PP_2962 (Alcohol dehydrogenase, zinc-containing) in Pseudomonas putida

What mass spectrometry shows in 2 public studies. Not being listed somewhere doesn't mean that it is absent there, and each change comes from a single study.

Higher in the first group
* 24 h vs 8 h in deepwell plates, in Pseudomonas putida KT2440 engineered strain 2595: quantified only in deepwell 24 h (n=3)
* 48 h vs 8 h in deepwell plates, in Pseudomonas putida KT2440 engineered strain 2595: quantified only in deepwell 48 h (n=3)
* acetate vs glucose as sole carbon source, in rhamnolipid-producing Pseudomonas putida JAG1 (KT2440 derivative) cells grown in M9 mineral medium: 1.6-fold (n=5)